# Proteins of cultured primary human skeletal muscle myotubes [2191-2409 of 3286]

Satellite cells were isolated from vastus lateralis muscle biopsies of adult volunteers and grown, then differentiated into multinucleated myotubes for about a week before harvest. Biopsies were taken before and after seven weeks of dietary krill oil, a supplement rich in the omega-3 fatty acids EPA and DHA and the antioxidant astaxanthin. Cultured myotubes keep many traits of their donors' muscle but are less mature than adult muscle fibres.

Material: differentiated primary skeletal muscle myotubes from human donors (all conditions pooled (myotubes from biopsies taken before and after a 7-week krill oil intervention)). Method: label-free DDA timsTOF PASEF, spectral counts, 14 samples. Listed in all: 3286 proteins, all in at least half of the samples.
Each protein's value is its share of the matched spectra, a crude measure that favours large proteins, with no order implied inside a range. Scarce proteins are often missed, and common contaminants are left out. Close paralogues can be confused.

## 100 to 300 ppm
ABHD10 Palmitoyl-protein thioesterase ABHD10, mitochondrial
ACE Angiotensin-converting enzyme
ACOX1 Peroxisomal acyl-coenzyme A oxidase 1
ACTR1B Beta-centractin
ANKRD13A Ankyrin repeat domain-containing protein 13A
ARL8B ADP-ribosylation factor-like protein 8B
ASPA Aspartoacylase
ATXN2L Ataxin-2-like protein
BAG5 BAG family molecular chaperone regulator 5
BCAT2 Branched-chain-amino-acid aminotransferase, mitochondrial
CBX5 Chromobox protein homolog 5
CCDC93 Coiled-coil domain-containing protein 93
CCZ1B Vacuolar fusion protein CCZ1 homolog B
CDKN2AIP CDKN2A-interacting protein
CERCAM Inactive glycosyltransferase 25 family member 3
COQ8A Atypical kinase COQ8A, mitochondrial
CYRIB CYFIP-related Rac1 interactor B
DAP3 Small ribosomal subunit protein mS29
DARS2 Aspartate--tRNA ligase, mitochondrial
DCTD Deoxycytidylate deaminase
DHX36 ATP-dependent DNA/RNA helicase DHX36
DNAJC19 Mitochondrial import inner membrane translocase subunit TIM14
DNAJC2 DnaJ homolog subfamily C member 2
ERAP2 Endoplasmic reticulum aminopeptidase 2
ERC1 ELKS/Rab6-interacting/CAST family member 1
FMNL3 Formin-like protein 3
GIT1 ARF GTPase-activating protein GIT1
GK Glycerol kinase
GOLGA7 Golgin subfamily A member 7
GSK3B Glycogen synthase kinase-3 beta
HDHD5 Haloacid dehalogenase-like hydrolase domain-containing 5
HECTD1 E3 ubiquitin-protein ligase HECTD1
JAK1 Tyrosine-protein kinase JAK1
LACC1 Purine nucleoside phosphorylase LACC1
LRRC40 Leucine-rich repeat-containing protein 40
LRRFIP2 Leucine-rich repeat flightless-interacting protein 2
MAP7D1 MAP7 domain-containing protein 1
MRPL53 Large ribosomal subunit protein mL53
MRPL9 Large ribosomal subunit protein bL9m
MRPS17 Small ribosomal subunit protein uS17m
MT-ND4 NADH-ubiquinone oxidoreductase chain 4
MTMR6 Phosphatidylinositol-3,5-bisphosphate 3-phosphatase MTMR6
NAT10 RNA cytidine acetyltransferase
NCK1 SH2/SH3 adapter protein NCK1
NDUFS5 NADH dehydrogenase [ubiquinone] iron-sulfur protein 5
NFKB2 Nuclear factor NF-kappa-B p100 subunit
NUBPL Iron-sulfur cluster transfer protein NUBPL
NXF1 Nuclear RNA export factor 1
PALS2 Protein PALS2
PGRMC1 Membrane-associated progesterone receptor component 1
PIP4P2 Type 2 phosphatidylinositol 4,5-bisphosphate 4-phosphatase
PLCB3 1-phosphatidylinositol 4,5-bisphosphate phosphodiesterase beta-3
PLD3 5'-3' exonuclease PLD3
PLSCR4 Phospholipid scramblase 4
PNPO Pyridoxine-5'-phosphate oxidase
PRAF2 PRA1 family protein 2
PSMB9 Proteasome subunit beta type-9
PSMG2 Proteasome assembly chaperone 2
PSMG4 Proteasome assembly chaperone 4
PTGFRN Prostaglandin F2 receptor negative regulator
QPRT Nicotinate-nucleotide pyrophosphorylase [carboxylating]
RAB27B Ras-related protein Rab-27B
RALB Ras-related protein Ral-B
RBBP4 Histone-binding protein RBBP4
RHOT2 Mitochondrial Rho GTPase 2
ROMO1 Reactive oxygen species modulator 1
RPA1 Replication protein A 70 kDa DNA-binding subunit
RPA2 Replication protein A 32 kDa subunit
RPL38 Large ribosomal subunit protein eL38
RRAS2 Ras-related protein R-Ras2
SCFD2 Sec1 family domain-containing protein 2
SF3A3 Splicing factor 3A subunit 3
SIRT5 NAD-dependent protein deacylase sirtuin-5, mitochondrial
SLC16A1 Monocarboxylate transporter 1
SLIRP SRA stem-loop-interacting RNA-binding protein, mitochondrial
SMU1 WD40 repeat-containing protein SMU1
SNAP23 Synaptosomal-associated protein 23
SNRPA1 U2 small nuclear ribonucleoprotein A'
SNW1 SNW domain-containing protein 1
SPCS2 Signal peptidase complex subunit 2
SPG21 Maspardin
STEAP4 Metalloreductase STEAP4
STK38 Serine/threonine-protein kinase 38
SYMPK Symplekin
TAPBPL Tapasin-related protein
TBC1D4 TBC1 domain family member 4
TBC1D5 TBC1 domain family member 5
TEX264 Testis-expressed protein 264
TIMM22 Mitochondrial import inner membrane translocase subunit Tim22
TM9SF4 Transmembrane 9 superfamily member 4
TMEM192 Transmembrane protein 192
TOMM34 Mitochondrial import receptor subunit TOM34
TUBGCP2 Gamma-tubulin complex component 2
VPS11 Vacuolar protein sorting-associated protein 11 homolog
VPS26B Vacuolar protein sorting-associated protein 26B
VPS39 Vam6/Vps39-like protein
VPS52 Vacuolar protein sorting-associated protein 52 homolog
WASF2 Actin-binding protein WASF2
ZPR1 Zinc finger protein ZPR1

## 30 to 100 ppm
ABCF3 ATP-binding cassette sub-family F member 3
ACOX2 Peroxisomal acyl-coenzyme A oxidase 2
ALG11 GDP-Man:Man(3)GlcNAc(2)-PP-Dol alpha-1,2-mannosyltransferase
ALG2 Alpha-1,3/1,6-mannosyltransferase ALG2
ALG9 Alpha-1,2-mannosyltransferase ALG9
ANK1 Ankyrin-1
ARPP19 cAMP-regulated phosphoprotein 19
ASAP3 Arf-GAP with SH3 domain, ANK repeat and PH domain-containing protein 3
BST1 ADP-ribosyl cyclase/cyclic ADP-ribose hydrolase 2
BTF3 Transcription factor BTF3
C3 Complement C3
CAMK2B Calcium/calmodulin-dependent protein kinase type II subunit beta
CARMIL1 F-actin-uncapping protein LRRC16A
CCS Copper chaperone for superoxide dismutase
CD276 CD276 antigen
CD36 Platelet glycoprotein 4
CHORDC1 Cysteine and histidine-rich domain-containing protein 1
CIAO1 Probable cytosolic iron-sulfur protein assembly protein CIAO1
CLIC2 Chloride intracellular channel protein 2
COA4 Cytochrome c oxidase assembly factor 4 homolog, mitochondrial
COPS7B COP9 signalosome complex subunit 7b
COQ9 Ubiquinone biosynthesis protein COQ9, mitochondrial
COX5A Cytochrome c oxidase subunit 5A, mitochondrial
DCN Decorin
DCUN1D1 DCN1-like protein 1
DDX42 ATP-dependent RNA helicase DDX42
DGKA Diacylglycerol kinase alpha
EFR3A Protein EFR3 homolog A
EIF4H Eukaryotic translation initiation factor 4H
ELP1 Elongator complex protein 1
EPN2 Epsin-2
FARP1 FERM, ARHGEF and pleckstrin domain-containing protein 1
FBLN1 Fibulin-1
FBXL18 F-box/LRR-repeat protein 18
FBXO7 F-box only protein 7
FDFT1 Squalene synthase
FDPS Farnesyl pyrophosphate synthase
FIP1L1 Pre-mRNA 3'-end-processing factor FIP1
GGCT Gamma-glutamylcyclotransferase
GLA Alpha-galactosidase A
GLRX5 Glutaredoxin-related protein 5, mitochondrial
GNL1 Guanine nucleotide-binding protein-like 1
GNPAT Dihydroxyacetone phosphate acyltransferase
GOLIM4 Golgi integral membrane protein 4
GOLT1B Vesicle transport protein GOT1B
GRSF1 G-rich sequence factor 1
H2AC11 Histone H2A type 1
HLA-B HLA class I histocompatibility antigen, B alpha chain
HNRNPLL Heterogeneous nuclear ribonucleoprotein L-like
HS1BP3 HCLS1-binding protein 3
IKBKG NF-kappa-B essential modulator
INPPL1 Phosphatidylinositol 3,4,5-trisphosphate 5-phosphatase 2
IPO11 Importin-11
KLC4 Kinesin light chain 4
LACTB2 Endoribonuclease LACTB2
LIMCH1 LIM and calponin homology domains-containing protein 1
LPCAT1 Lysophosphatidylcholine acyltransferase 1
MIX23 Protein MIX23
MRPL21 Large ribosomal subunit protein bL21m
MRPL48 Large ribosomal subunit protein mL48
MRPS7 Small ribosomal subunit protein uS7m
MTMR9 Myotubularin-related protein 9
MYH2 Myosin-2
MYO18A Unconventional myosin-XVIIIa
NEK7 Serine/threonine-protein kinase Nek7
NOC2L Nucleolar complex protein 2 homolog
NR3C1 Glucocorticoid receptor
NUBP2 Cytosolic Fe-S cluster assembly factor NUBP2
NUP35 Nucleoporin NUP35
NUP88 Nuclear pore complex protein Nup88
OS9 Protein OS-9
PAIP1 Polyadenylate-binding protein-interacting protein 1
PBLD Phenazine biosynthesis-like domain-containing protein
PDGFRA Platelet-derived growth factor receptor alpha
PDHX Pyruvate dehydrogenase protein X component, mitochondrial
PIK3C3 Phosphatidylinositol 3-kinase catalytic subunit type 3
PIP4K2B Phosphatidylinositol 5-phosphate 4-kinase type-2 beta
PLCG1 1-phosphatidylinositol 4,5-bisphosphate phosphodiesterase gamma-1
POLR1C DNA-directed RNA polymerases I and III subunit RPAC1
POLR2C DNA-directed RNA polymerase II subunit RPB3
PRMT5 Protein arginine N-methyltransferase 5
PRPF6 Pre-mRNA-processing factor 6
PSEN1 Presenilin-1
PSMF1 Proteasome inhibitor PI31 subunit
PSMG1 Proteasome assembly chaperone 1
PTBP3 Polypyrimidine tract-binding protein 3
PTGDS Prostaglandin-H2 D-isomerase
PTP4A2 Protein tyrosine phosphatase type IVA 2
RABGAP1 Rab GTPase-activating protein 1
RND3 Rho-related GTP-binding protein RhoE
RPL35A Large ribosomal subunit protein eL33
RPS29 Small ribosomal subunit protein uS14
RRM2B Ribonucleoside-diphosphate reductase subunit M2 B
SARNP SAP domain-containing ribonucleoprotein
SCRN2 Secernin-2
SDF2 Stromal cell-derived factor 2
SF3A2 Splicing factor 3A subunit 2
SH3GLB2 Endophilin-B2
SIRT2 NAD-dependent protein deacetylase sirtuin-2
SNAP29 Synaptosomal-associated protein 29
SNX27 Sorting nexin-27
SRI Sorcin
SRSF9 Serine/arginine-rich splicing factor 9
TAMM41 Phosphatidate cytidylyltransferase, mitochondrial
TBC1D23 TBC1 domain family member 23
TBC1D8B TBC1 domain family member 8B
TBCB Tubulin-folding cofactor B
TFCP2 Alpha-globin transcription factor CP2
TIMM23 Mitochondrial import inner membrane translocase subunit Tim23
TMEM209 Transmembrane protein 209
TMEM245 Transmembrane protein 245
TNFAIP8 Tumor necrosis factor alpha-induced protein 8
TOM1L2 TOM1-like protein 2
TOR1AIP2 Torsin-1A-interacting protein 2
TRAPPC4 Trafficking protein particle complex subunit 4
UBLCP1 Ubiquitin-like domain-containing CTD phosphatase 1
USP24 Ubiquitin carboxyl-terminal hydrolase 24
VPS33B Vacuolar protein sorting-associated protein 33B
YIF1B Protein YIF1B
ZFYVE21 Zinc finger FYVE domain-containing protein 21